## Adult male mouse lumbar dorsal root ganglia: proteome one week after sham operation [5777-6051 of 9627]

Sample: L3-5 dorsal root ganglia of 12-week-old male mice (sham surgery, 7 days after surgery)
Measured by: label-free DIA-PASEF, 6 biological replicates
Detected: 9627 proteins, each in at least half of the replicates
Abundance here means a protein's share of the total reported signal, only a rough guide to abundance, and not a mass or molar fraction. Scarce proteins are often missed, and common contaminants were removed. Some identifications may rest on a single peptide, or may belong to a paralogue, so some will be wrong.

Palm3 (Paralemmin-3) [18 ppm]
Mcur1 (Mitochondrial calcium uniporter regulator 1) [18 ppm]
Slc29a2 (Equilibrative nucleoside transporter 2) [18 ppm]
Nrp1 (Neuropilin-1) [18 ppm]
Bbs7 (BBSome complex member BBS7) [18 ppm]
N4bp2l2 (NEDD4-binding protein 2-like 2) [18 ppm]
Usp6nl (USP6 N-terminal-like protein) [18 ppm]
Naa40 (N-alpha-acetyltransferase 40) [18 ppm]
Gdap2 (Ganglioside-induced differentiation-associated protein 2) [18 ppm]
Cyth2 (Cytohesin-2) [18 ppm]
Disp3 (Protein dispatched homolog 3) [18 ppm]
Zer1 (Protein zer-1 homolog) [18 ppm]
Vwa7 (von Willebrand factor A domain-containing protein 7) [18 ppm]
Ldb1 (LIM domain-binding protein 1) [18 ppm]
Bdnf (Neurotrophic factor BDNF precursor form) [18 ppm, seen in 4 of 6]
Amz2 (Archaemetzincin-2) [18 ppm]
Cd5l (CD5 antigen-like) [18 ppm]
Ttc4 (Tetratricopeptide repeat protein 4) [18 ppm]
Focad (Focadhesin) [18 ppm]
Cdk17 (Cyclin-dependent kinase 17) [18 ppm]
Chchd4 (Mitochondrial intermembrane space import and assembly protein 40) [18 ppm]
Angel1 (Protein angel homolog 1) [18 ppm]
Tnik (Traf2 and NCK-interacting protein kinase) [18 ppm]
Homer3 (Homer protein homolog 3) [18 ppm]
Borcs6 (BLOC-1-related complex subunit 6) [18 ppm]
Cuedc1 (CUE domain-containing protein 1) [18 ppm]
Bbs2 (BBSome complex member BBS2) [18 ppm]
Rasip1 (Ras-interacting protein 1) [18 ppm]
Trmt10c (tRNA methyltransferase 10 homolog C) [18 ppm]
C1qtnf5 (Complement C1q tumor necrosis factor-related protein 5) [18 ppm]
Fuca2 (Plasma alpha-L-fucosidase) [18 ppm, seen in 5 of 6]
Rnf146 (E3 ubiquitin-protein ligase RNF146) [18 ppm]
Slc12a6 (Solute carrier family 12 member 6) [18 ppm]
Slc6a1 (Sodium- and chloride-dependent GABA transporter 1) [18 ppm]
Vstm2l (V-set and transmembrane domain-containing protein 2-like protein) [18 ppm]
Rpusd1 (RNA pseudouridylate synthase domain-containing protein 1) [18 ppm, seen in 3 of 6]
Iffo1 (Non-homologous end joining factor IFFO1) [18 ppm]
Shc4 (SHC-transforming protein 4) [18 ppm]
Slc45a1 (Proton-associated sugar transporter A) [18 ppm]
Rhbdf1 (Inactive rhomboid protein 1) [18 ppm]
Foxk1 (Forkhead box protein K1) [18 ppm]
Rfc2 (Replication factor C subunit 2) [18 ppm]
Ggt5 (Glutathione hydrolase 5 proenzyme) [18 ppm]
Plin2 (Perilipin-2) [18 ppm]
Acvr1 (Activin receptor type-1) [18 ppm]
Syngr2 (Synaptogyrin-2) [18 ppm]
Dhx8 (ATP-dependent RNA helicase DHX8) [18 ppm]
Plekhm2 (Pleckstrin homology domain-containing family M member 2) [18 ppm]
Dhrs11 (Dehydrogenase/reductase SDR family member 11) [18 ppm]
Slc35a1 (CMP-sialic acid transporter) [18 ppm]
Mtmr10 (Myotubularin-related protein 10) [18 ppm]
Mettl16 (RNA N(6)-adenosine-methyltransferase METTL16) [18 ppm]
Slc25a44 (Solute carrier family 25 member 44) [18 ppm]
Nap1l5 (Nucleosome assembly protein 1-like 5) [18 ppm]
Gtf3c2 (General transcription factor 3C polypeptide 2) [18 ppm]
Srbd1 (S1 RNA-binding domain-containing protein 1) [18 ppm]
Exoc6 (Exocyst complex component 6) [18 ppm]
Tmem135 (Transmembrane protein 135) [18 ppm]
Chka (Choline kinase alpha) [18 ppm]
Spns1 (Protein spinster homolog 1) [18 ppm]
Nprl2 (GATOR1 complex protein NPRL2) [18 ppm]
Mettl13 (eEF1A lysine and N-terminal methyltransferase) [18 ppm]
Aldh1b1 (Aldehyde dehydrogenase X, mitochondrial) [18 ppm]
Abcd2 (ATP-binding cassette sub-family D member 2) [18 ppm]
Fam131b (Protein FAM131B) [18 ppm]
Mt3 (Metallothionein-3) [18 ppm, seen in 5 of 6]
Uba52 (Ubiquitin-ribosomal protein eL40 fusion protein) [18 ppm, seen in 4 of 6]
Ikbkg (NF-kappa-B essential modulator) [18 ppm]
Serinc3 (Serine incorporator 3) [18 ppm]
Cnot11 (CCR4-NOT transcription complex subunit 11) [18 ppm]
Sgsm3 (Small G protein signaling modulator 3) [18 ppm]
Homer2 (Homer protein homolog 2) [18 ppm]
Rpf2 (Ribosome production factor 2 homolog) [18 ppm]
Vav3 (Guanine nucleotide exchange factor VAV3) [18 ppm]
Shpk (Sedoheptulokinase) [18 ppm]
Ubp1 (Upstream-binding protein 1) [18 ppm]
Map3k15/Map3k5 (Mitogen-activated protein kinase kinase kinase 15) [18 ppm]
Mocs2 [18 ppm]
Pomk (Protein O-mannose kinase) [18 ppm]
Atp13a2 (Polyamine-transporting ATPase 13A2) [18 ppm]
Ipo8 (Importin-8) [18 ppm]
Traf3 (TNF receptor-associated factor 3) [18 ppm]
Hpf1 (Histone PARylation factor 1) [18 ppm]
Wdr24 (GATOR2 complex protein WDR24) [18 ppm]
Trim9 (E3 ubiquitin-protein ligase TRIM9) [18 ppm]
Lyz1 (Lysozyme C-1) [18 ppm]
Eln (Elastin) [18 ppm]
Cd14 (Monocyte differentiation antigen CD14) [18 ppm]
Ercc2 (General transcription and DNA repair factor IIH helicase subunit XPD) [18 ppm]
Tnnt1/Tnnt3 (Troponin T, slow skeletal muscle) [18 ppm, seen in 3 of 6]
Csnk1e (Casein kinase I isoform epsilon) [18 ppm]
Alg14 (UDP-N-acetylglucosamine transferase subunit ALG14) [18 ppm]
Fcgr1 (High affinity immunoglobulin gamma Fc receptor I) [18 ppm]
Efnb2 (Ephrin-B2) [18 ppm]
Smim8 (Small integral membrane protein 8) [18 ppm]
Grin1 (Glutamate receptor ionotropic, NMDA 1) [18 ppm]
Adarb1 (Double-stranded RNA-specific editase 1) [18 ppm]
Fahd1 (Oxaloacetate tautomerase FAHD1, mitochondrial) [18 ppm]
Mtfp1 (Mitochondrial fission process protein 1) [18 ppm]
Atp7a (Copper-transporting ATPase 1) [18 ppm]
Cacna2d3 (Voltage-dependent calcium channel subunit alpha-2/delta-3) [18 ppm]
Adck5 (Uncharacterized aarF domain-containing protein kinase 5) [18 ppm]
Mthfsd (Methenyltetrahydrofolate synthase domain-containing protein) [18 ppm]
Ptpn21 (Tyrosine-protein phosphatase non-receptor type 21) [18 ppm]
Spast (Spastin) [18 ppm]
Mto1 (5-taurinomethyluridine-[tRNA] synthase subunit MTO1, mitochondrial) [18 ppm]
Fbxo11 (F-box only protein 11) [18 ppm]
Pde4d (3',5'-cyclic-AMP phosphodiesterase 4D) [18 ppm]
Slit1 (Slit homolog 1 protein) [18 ppm]
Ppcdc (Phosphopantothenoylcysteine decarboxylase) [18 ppm]
Palm2 [18 ppm]
Birc2 (Baculoviral IAP repeat-containing protein 2) [18 ppm]
Pde11a (Dual 3',5'-cyclic-AMP and -GMP phosphodiesterase 11A) [18 ppm]
Rb1 (Retinoblastoma-associated protein) [18 ppm]
Gtf2f1 (General transcription factor IIF subunit 1) [18 ppm]
Zcrb1 (Zinc finger CCHC-type and RNA-binding motif-containing protein 1) [18 ppm]
Fyco1 (FYVE and coiled-coil domain-containing protein 1) [18 ppm]
Ganc (Neutral alpha-glucosidase C) [18 ppm]
Usp46 (Ubiquitin carboxyl-terminal hydrolase 46) [18 ppm]
Coq4 (Ubiquinone biosynthesis protein COQ4 homolog, mitochondrial) [18 ppm]
Cldnd1 (Claudin domain-containing protein 1) [18 ppm]
Vav2 (Guanine nucleotide exchange factor VAV2) [18 ppm]
Tspan14 (Tetraspanin-14) [18 ppm]
Rin3 (Ras and Rab interactor 3) [18 ppm]
Dusp22 (Dual specificity protein phosphatase 22) [18 ppm]
Mavs (Mitochondrial antiviral-signaling protein) [18 ppm]
Slc22a23 (Solute carrier family 22 member 23) [18 ppm]
Pdgfra (Platelet-derived growth factor receptor alpha) [18 ppm]
Csf1r (Macrophage colony-stimulating factor 1 receptor) [18 ppm]
Atg13 (Autophagy-related protein 13) [18 ppm]
Coprs (Coordinator of PRMT5 and differentiation stimulator) [18 ppm]
St6galnac1 (Alpha-N-acetylgalactosaminide alpha-2,6-sialyltransferase 1) [18 ppm, seen in 4 of 6]
Map3k5 (Mitogen-activated protein kinase kinase kinase 5) [18 ppm]
Notch2 (Neurogenic locus notch homolog protein 2) [18 ppm]
Osbpl5/Osbpl8 (Oxysterol-binding protein-related protein 5) [18 ppm]
Snrnp27 (U4/U6.U5 small nuclear ribonucleoprotein 27 kDa protein) [18 ppm]
Mars2 (Methionine--tRNA ligase, mitochondrial) [18 ppm]
Timm10b (Mitochondrial import inner membrane translocase subunit Tim10 B) [18 ppm]
Mcrs1 (Microspherule protein 1) [18 ppm]
Cdkn2c (Cyclin-dependent kinase 4 inhibitor C) [18 ppm]
Mon1b (Vacuolar fusion protein MON1 homolog B) [18 ppm]
Cep97 (Centrosomal protein of 97 kDa) [18 ppm]
Amer2 (APC membrane recruitment protein 2) [18 ppm]
Mrpl33 (Large ribosomal subunit protein bL33m) [18 ppm]
Fam50a (Protein FAM50A) [18 ppm]
Alox12 (Polyunsaturated fatty acid lipoxygenase ALOX12) [18 ppm]
Znf622 (Cytoplasmic 60S subunit biogenesis factor ZNF622) [18 ppm]
Pcif1 (mRNA (2'-O-methyladenosine-N(6)-)-methyltransferase) [18 ppm]
Cerk (Ceramide kinase) [18 ppm]
Mki67 (Proliferation marker protein Ki-67) [18 ppm]
Cdk4 (Cyclin-dependent kinase 4) [18 ppm]
Cfp (Properdin) [17 ppm]
Irf2bp2/Irf2bpl (Interferon regulatory factor 2-binding protein 2) [17 ppm]
Litaf (Lipopolysaccharide-induced tumor necrosis factor-alpha factor homolog) [17 ppm]
Gldn (Gliomedin) [17 ppm]
Icmt (Protein-S-isoprenylcysteine O-methyltransferase) [17 ppm]
Urgcp (Up-regulator of cell proliferation) [17 ppm]
Nudt19 (Acyl-coenzyme A diphosphatase NUDT19) [17 ppm]
Arhgef10l (Rho guanine nucleotide exchange factor 10-like protein) [17 ppm]
Ube2a (Ubiquitin-conjugating enzyme E2 A) [17 ppm]
Atrn (Attractin) [17 ppm]
Minpp1 (Multiple inositol polyphosphate phosphatase 1) [17 ppm]
Plpp6 (Polyisoprenoid diphosphate/phosphate phosphohydrolase PLPP6) [17 ppm]
Apob (Apolipoprotein B-100) [17 ppm]
Gprasp1 (G-protein coupled receptor-associated sorting protein 1) [17 ppm]
Aaas (Aladin) [17 ppm]
Ccdc160 (Coiled-coil domain-containing protein 160) [17 ppm]
Fv1 (Friend virus susceptibility protein 1) [17 ppm]
Gigyf1 (GRB10-interacting GYF protein 1) [17 ppm]
Phactr1 (Phosphatase and actin regulator 1) [17 ppm]
Chek1 (Serine/threonine-protein kinase Chk1) [17 ppm, seen in 4 of 6]
Pcsk2 (Neuroendocrine convertase 2) [17 ppm]
Dera (Deoxyribose-phosphate aldolase) [17 ppm]
Mtpap (Poly(A) RNA polymerase, mitochondrial) [17 ppm]
Sidt2 (SID1 transmembrane family member 2) [17 ppm]
Mapk8 (Mitogen-activated protein kinase 8) [17 ppm]
Lhpp (Phospholysine phosphohistidine inorganic pyrophosphate phosphatase) [17 ppm]
Tmem222 (Transmembrane protein 222) [17 ppm]
Zfp292 (Zinc finger protein 292) [17 ppm]
Rac3 (Ras-related C3 botulinum toxin substrate 3) [17 ppm]
Ism1 (Isthmin-1) [17 ppm, seen in 3 of 6]
Tpgs2 (Tubulin polyglutamylase complex subunit 2) [17 ppm]
Cmc2 (COX assembly mitochondrial protein 2 homolog) [17 ppm]
Cpeb3 (Cytoplasmic polyadenylation element-binding protein 3) [17 ppm]
Tmem45b (Transmembrane protein 45B) [17 ppm]
Arhgap24 (Rho GTPase-activating protein 24) [17 ppm]
Ntpcr (Cancer-related nucleoside-triphosphatase homolog) [17 ppm]
Mt-Cyb (Cytochrome b) [17 ppm]
Strada (STE20-related kinase adapter protein alpha) [17 ppm]
Pde2a (cGMP-dependent 3',5'-cyclic phosphodiesterase) [17 ppm]
Rassf5 (Ras association domain-containing protein 5) [17 ppm]
F10 (Coagulation factor X) [17 ppm]
Stx1a (Syntaxin-1A) [17 ppm]
Leng8 (Leukocyte receptor cluster member 8 homolog) [17 ppm]
Znf592 (Zinc finger protein 592) [17 ppm]
Arl6ip4 (ADP-ribosylation factor-like protein 6-interacting protein 4) [17 ppm]
Prkx (cAMP-dependent protein kinase catalytic subunit PRKX) [17 ppm]
Ak4 (Adenylate kinase 4, mitochondrial) [17 ppm]
Rdh5 (Retinol dehydrogenase 5) [17 ppm]
Polr1c (DNA-directed RNA polymerases I and III subunit RPAC1) [17 ppm]
Ogfod1 (Prolyl 3-hydroxylase OGFOD1) [17 ppm]
Gorab (RAB6-interacting golgin) [17 ppm]
Slc35f1 (Solute carrier family 35 member F1) [17 ppm, seen in 5 of 6]
Slc5a3 (Sodium/myo-inositol cotransporter) [17 ppm]
Inppl1 (Phosphatidylinositol 3,4,5-trisphosphate 5-phosphatase 2) [17 ppm]
Stard4 (StAR-related lipid transfer protein 4) [17 ppm]
Igkv7-33 (Ig kappa chain V-I region S107A) [17 ppm, seen in 3 of 6]
Senp8 (Sentrin-specific protease 8) [17 ppm]
Psme3ip1 (PSME3-interacting protein) [17 ppm]
Csdc2 (Cold shock domain-containing protein C2) [17 ppm]
Map2k5 (Dual specificity mitogen-activated protein kinase kinase 5) [17 ppm]
Trim13 (E3 ubiquitin-protein ligase TRIM13) [17 ppm]
Nifk (MKI67 FHA domain-interacting nucleolar phosphoprotein) [17 ppm]
Rdh13 (Retinol dehydrogenase 13) [17 ppm]
Tubal3 (Tubulin alpha chain-like 3) [17 ppm]
Zfyve16 (Zinc finger FYVE domain-containing protein 16) [17 ppm]
Pus1 (Pseudouridylate synthase 1 homolog) [17 ppm]
Crebbp/Ep300 (Histone lysine acetyltransferase CREBBP) [17 ppm]
Isl2 (Insulin gene enhancer protein ISL-2) [17 ppm]
Trpc4 (Short transient receptor potential channel 4) [17 ppm, seen in 5 of 6]
Tspan31 (Tetraspanin-31) [17 ppm]
Chga (Chromogranin-A) [17 ppm]
Nras (GTPase NRas) [17 ppm]
Slc25a42 (Mitochondrial coenzyme A transporter SLC25A42) [17 ppm]
Camsap1 (Calmodulin-regulated spectrin-associated protein 1) [17 ppm]
Dnah2 (Dynein axonemal heavy chain 2) [17 ppm, seen in 3 of 6]
Trim24 (Transcription intermediary factor 1-alpha) [17 ppm]
Pdxp (Chronophin) [17 ppm]
Dstyk (Dual serine/threonine and tyrosine protein kinase) [17 ppm]
Slc13a3 (Na(+)/dicarboxylate cotransporter 3) [17 ppm]
Pik3cd (Phosphatidylinositol 4,5-bisphosphate 3-kinase catalytic subunit delta isoform) [17 ppm]
Spata5 [17 ppm]
Sp100 (Nuclear autoantigen Sp-100) [17 ppm]
Ada (Adenosine deaminase) [17 ppm]
Plxnc1 (Plexin-C1) [17 ppm]
Zhx3 (Zinc fingers and homeoboxes protein 3) [17 ppm]
Smim20 (Small integral membrane protein 20) [17 ppm]
Lcn2 (Neutrophil gelatinase-associated lipocalin) [17 ppm]
Mrm1 (rRNA methyltransferase 1, mitochondrial) [17 ppm]
Shank3 (SH3 and multiple ankyrin repeat domains protein 3) [17 ppm]
Cdr2 (Cerebellar degeneration-related protein 2) [17 ppm]
Tmem256 (Transmembrane protein 256) [17 ppm]
Podn (Podocan) [17 ppm]
Crtc1 (CREB-regulated transcription coactivator 1) [17 ppm]
Exd2 (Exonuclease 3'-5' domain-containing protein 2) [17 ppm]
B4galt1 (Beta-1,4-galactosyltransferase 1) [17 ppm]
Alg9 (Alpha-1,2-mannosyltransferase ALG9) [17 ppm]
Tradd (Tumor necrosis factor receptor type 1-associated DEATH domain protein) [17 ppm]
Nkrf (NF-kappa-B-repressing factor) [17 ppm]
Vma21 (Vacuolar ATPase assembly integral membrane protein Vma21) [17 ppm, seen in 4 of 6]
Sema3b (Semaphorin-3B) [17 ppm]
Map3k2 (Mitogen-activated protein kinase kinase kinase 2) [17 ppm]
Radil (Ras-associating and dilute domain-containing protein) [17 ppm]
Exosc2 (Exosome complex component RRP4) [17 ppm]
Fxn (Frataxin, mitochondrial) [17 ppm]
Acacb (Acetyl-CoA carboxylase 2) [17 ppm]
Adam9 (Disintegrin and metalloproteinase domain-containing protein 9) [17 ppm]
Ephb6 (Ephrin type-B receptor 6) [17 ppm]
Uhrf2 (E3 ubiquitin-protein ligase UHRF2) [17 ppm]
Lrrc49 (Leucine-rich repeat-containing protein 49) [17 ppm]
Zfyve21 (Zinc finger FYVE domain-containing protein 21) [17 ppm]
Aldh1l2 (Mitochondrial 10-formyltetrahydrofolate dehydrogenase) [17 ppm]
Tmlhe (Trimethyllysine dioxygenase, mitochondrial) [17 ppm]
Pptc7 (Protein phosphatase PTC7 homolog) [17 ppm]
Psen1 (Presenilin-1) [17 ppm]
Rasgrf2 (Ras-specific guanine nucleotide-releasing factor 2) [17 ppm]
Gpt (Alanine aminotransferase 1) [17 ppm]
Gas2 (Growth arrest-specific protein 2) [17 ppm]
Ppwd1 (Peptidylprolyl isomerase domain and WD repeat-containing protein 1) [17 ppm]
Megf8 (Multiple epidermal growth factor-like domains protein 8) [17 ppm]
Rnase4 (Ribonuclease 4) [17 ppm]
Hdac11 (Histone deacetylase 11) [17 ppm]
Pde1a (Dual specificity calcium/calmodulin-dependent 3',5'-cyclic nucleotide phosphodiesterase 1A) [17 ppm]
Glt8d1 (Glycosyltransferase 8 domain-containing protein 1) [17 ppm]
Bloc1s5 (Biogenesis of lysosome-related organelles complex 1 subunit 5) [17 ppm]